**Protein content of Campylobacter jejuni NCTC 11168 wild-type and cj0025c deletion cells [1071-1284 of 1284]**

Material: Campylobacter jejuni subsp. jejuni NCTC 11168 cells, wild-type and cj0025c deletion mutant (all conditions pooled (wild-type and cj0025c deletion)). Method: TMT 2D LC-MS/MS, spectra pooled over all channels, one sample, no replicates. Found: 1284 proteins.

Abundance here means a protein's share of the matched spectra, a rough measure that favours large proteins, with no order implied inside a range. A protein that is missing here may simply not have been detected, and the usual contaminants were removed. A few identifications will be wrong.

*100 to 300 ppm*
symbol	name
aroK	Shikimate kinase
bioA	Adenosylmethionine-8-amino-7-oxononanoate aminotransferase
bioC	Putative biotin synthesis protein
bpt	Aspartate/glutamate leucyltransferase
cheB'	Putative MCP protein-glutamate methylesterase
Cj0022c	Pseudouridine synthase
Cj0025c	Putative sodium:dicarboxylate family transmembrane symporter
Cj0030	PD-(D/E)XK nuclease family protein
Cj0156c	Ribosomal RNA small subunit methyltransferase E
Cj0204	Putative oligopeptide transporter, OPT family
Cj0480c	Putative transcriptional regulator
Cj0550	Uncharacterized protein
Cj0552	Putative membrane protein
Cj0618	DUF2920 family protein
Cj0635	Putative pre-16S rRNA nuclease
Cj0648	Putative membrane protein
Cj0660c	Putative transmembrane protein
Cj0668	Putative ATP/GTP-binding protein
Cj0691	Putative membrane protein
Cj0705	GTP cyclohydrolase 1 type 2 homolog
Cj0723c	Putative integral membrane zinc-metalloprotease
Cj0728	Putative periplasmic protein
Cj0837c	Ferrochelatase
Cj0883c	Putative transcriptional regulator
Cj0954c	Putative DnaJ-like protein
Cj0977	PaaI family thioesterase
Cj0989	Putative membrane protein
Cj1004	Putative periplasmic protein
Cj1034c	Putative DnaJ-like protein
Cj1036c	Uncharacterized protein
Cj1042c	Putative transcriptional regulatory protein
Cj1043c	Putative thiamine-phosphate pyrophosphorylase
Cj1137c	Putative glycosyltransferase
Cj1155c	Putative cation-transporting ATPase
Cj1232	Uncharacterized protein
Cj1240c	Putative periplasmic protein
Cj1242	Invasion antigen CiaC
Cj1303	Putative 3-oxoacyl-[acyl-carrier-protein] synthase 3
Cj1319	Putative nucleotide sugar dehydratase
Cj1330	Uncharacterized protein
Cj1348c	Putative coiled-coil protein
Cj1349c	Putative fibronectin/fibrinogen-binding protein
Cj1372	Putative periplasmic protein
Cj1381	Putative lipoprotein
Cj1422c	Putative sugar transferase
Cj1589	Metallo-beta-lactamase domain-containing protein
Cj1627c	DUF4261 domain-containing protein
Cj1662	Putative integral membrane protein
cmoA	Carboxy-S-adenosyl-L-methionine synthase
dccR	Two-component regulator
dccS	Two-component sensor (Histidine kinase)
dcuB	Anaerobic C4-dicarboxylate transporter
feoB	Fe(2+) transporter FeoB
hisH2	Imidazole glycerol phosphate synthase subunit HisH 2
iamA	Putative ABC transport system ATP-binding protein
mraY	Phospho-N-acetylmuramoyl-pentapeptide-transferase
nadD	Probable nicotinate-nucleotide adenylyltransferase
perR	Peroxide stress regulator
pglD	UDP-N-acetylbacillosamine N-acetyltransferase
pif1	ATP-dependent DNA helicase Pif1
prmA	Ribosomal protein L11 methyltransferase
ribF	Putative riboflavin kinase/FMN adenylyltransferase
rppH	RNA pyrophosphohydrolase
sdaC	Amino acid transporter
serB	Putative phosphoserine phosphatase
ubiE	Ubiquinone/menaquinone biosynthesis C-methyltransferase UbiE
waaF	Lipooligosaccharide heptosyltransferase 2
xseA	Exodeoxyribonuclease 7 large subunit

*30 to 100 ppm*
symbol	name
acpP2	Putative acyl carrier protein
acpP3	Putative acyl carrier protein
atpB	ATP synthase subunit a
bioD	ATP-dependent dethiobiotin synthetase BioD
bioF	8-amino-7-oxononanoate synthase
ceuD	Enterochelin uptake ATP-binding protein
chuA	Haemin uptake system outer membrane receptor
Cj0031	Putative type IIS restriction/modification enzyme
Cj0038c	Putative poly(A) polymerase family protein
Cj0045c	Putative iron-binding protein
Cj0057	Putative periplasmic protein
Cj0090	Putative lipoprotein
Cj0120	DNA replication/recombination mediator RecO N-terminal domain-containing protein
Cj0135	YlxR domain-containing protein
Cj0148c	UPF0102 protein Cj0148c
Cj0158c	Putative haem-binding lipoprotein
Cj0199c	Putative periplasmic protein
Cj0200c	Putative periplasmic protein
Cj0253	Uncharacterized protein Cj0253
Cj0266c	Putative integral membrane protein
Cj0286c	UDP-2,3-diacylglucosamine diphosphatase
Cj0305c	DUF452 family protein
Cj0323	Uncharacterized protein
Cj0362	Putative integral membrane protein
Cj0391c	Hydrogenase-4 component G
Cj0429c	Impact N-terminal domain-containing protein
Cj0456c	Clan AA aspartic protease
Cj0500	Putative rhodanese-like domain protein
Cj0540	Putative exporting protein
Cj0553	Putative integral membrane protein
Cj0583	DNA replication regulator
Cj0584	DNA polymerase III subunit delta
Cj0611c	Putative acyltransferase family protein
Cj0636	NOL1/NOP2/sun family protein
Cj0644	Putative TatD-related deoxyribonuclease protein
Cj0659c	Putative periplasmic protein
Cj0719c	Pyridoxal phosphate homeostasis protein
Cj0727	Putative periplasmic solute-binding protein
Cj0792	DUF234 domain-containing protein
Cj0809c	Putative hydrolase
Cj0829c	Putative CoA binding domain containing protein
Cj0848c	FlhB-like flagellar biosynthesis protein
Cj0854c	Putative periplasmic protein
Cj0859c	Flagella secreted protein
Cj0864	Putative periplasmic protein
Cj0876c	Putative periplasmic protein
Cj0892c	Putative periplasmic protein
Cj0908	Putative periplasmic protein
Cj0920c	Putative ABC-type amino-acid transporter permease protein
Cj0939c	Uncharacterized protein
Cj0979c	Putative secreted nuclease
Cj1011	Putative CorA-like Mg2+ transporter protein
Cj1012c	Putative membrane protein
Cj1057c	Putative coiled-coil protein
Cj1063	Putative acetyltransferase
Cj1069	VirK family antimicrobial peptide resistance protein
Cj1083c	Putative nuclease
Cj1163c	Putative cation transport protein
Cj1199	Putative iron/ascorbate-dependent oxidoreductase
Cj1208	Putative 5-formyltetrahydrofolate cyclo-ligase family protein
Cj1224	Putative iron-binding protein
Cj1236	SAM-dependent methyltransferase
Cj1276c	Putative integral membrane protein
Cj1295	DUF4910 domain-containing protein
Cj1301	VOC domain-containing protein
Cj1305c	DUF2920 family protein
Cj1308	Putative acyl carrier protein
Cj1310c	DUF2920 family protein
Cj1361c	Histidine phosphotransferase
Cj1371	Putative periplasmic protein (VacJ homolog)
Cj1375	Putative multidrug efflux transporter
Cj1376	Putative periplasmic protein
Cj1387c	Helix-turn-helix containing protein
Cj1410c	Putative membrane protein
Cj1417c	Gamma-glutamyl-CDP-amidate hydrolase
Cj1429c	Methyltransferase FkbM domain-containing protein
Cj1440c	Putative sugar transferase
Cj1450	Putative ATP/GTP-binding protein
Cj1484c	Putative membrane protein
Cj1486c	Putative periplasmic protein
Cj1497c	Flagellar FliJ protein
Cj1513c	Possible periplasmic protein
Cj1522c	Putative CRISPR-associated protein
Cj1533c	Putative helix-turn-helix containing protein
Cj1546	Putative transcriptional regulator
Cj1547	Blc protein homolog
Cj1575c	NADH-ubiquinone oxidoreductase chain E
Cj1618c	Putative radical SAM domain protein
Cj1623	Putative membrane protein
Cj1631c	DUF3135 domain-containing protein
Cj1637c	Putative periplasmic protein
Cj1650	Uncharacterized protein
Cj1660	Putative integral membrane protein
Cj1664	Putative periplasmic thiredoxin
Cj1687	Putative efflux protein
Cj1712	Nucleoside phosphorylase domain-containing protein
Cj1721c	Putative outer membrane protein
clpS	ATP-dependent Clp protease adapter protein ClpS
coaD	Phosphopantetheine adenylyltransferase
cstIII	Alpha-2,3 sialyltransferase
ctb	Group 3 truncated hemoglobin ctb
ctsP	Putative ATP/GTP-binding protein
cydB	Cytochrome bd oxidase subunit II
dnaQ	Exonuclease, dna polymerase III epsilon subunit
flgA	Putative flagellar protein FlgA
flgB	Flagellar basal body rod protein FlgB
flgC	Flagellar basal-body rod protein
flhB	Flagellar biosynthetic protein
fliP	Flagellar biosynthesis protein
fliS	Flagellar protein
folB	Putative dihydroneopterin aldolase
folC	Folylpolyglutamate synthase/dihydrofolate synthase
hsdS	Putative type I restriction enzyme S protein
hspR	Heat shock transcriptional regulator
hypA	Hydrogenase maturation factor HypA
kdtA	3-deoxy-D-manno-octulosonic-acid transferase
leuD	3-isopropylmalate dehydratase small subunit
metF	Methylenetetrahydrofolate reductase
miaA	tRNA dimethylallyltransferase
moaD	Putative molybdopterin converting factor,subunit 1
moaE	Putative molybdopterin converting factor,subunit 2
mrsA	Peptide methionine sulfoxide reductase MsrA
napH	Putative ferredoxin
nhaA1	Na(+)/H(+) antiporter NhaA 1
nrfH	Putative periplasmic cytochrome C
nuoA	NADH-quinone oxidoreductase subunit
nuoL	NADH-quinone oxidoreductase subunit L
ogt	Methylated-DNA--protein-cysteine methyltransferase
pseH	Acetyltransferase PseH
ptmA	Putative oxidoreductase (Flagellin modification)
recR	Recombination protein RecR
rimM	Ribosome maturation factor RimM
rnhA	Ribonuclease HI
rnhB	Ribonuclease HII
rnpA	Ribonuclease P protein component
rsmI	Ribosomal RNA small subunit methyltransferase I
ruvC	Crossover junction endodeoxyribonuclease RuvC
smpB	SsrA-binding protein
sstT	Serine/threonine transporter SstT
thiS	Putative thiamine biosynthesis protein
tpiA	Triosephosphate isomerase
trmL	tRNA (cytidine(34)-2'-O)-methyltransferase
truA	tRNA pseudouridine synthase A
truB	tRNA pseudouridine synthase B
tupC	Tungstate uptake system ATP-binding protein TupC
ybeY	Endoribonuclease YbeY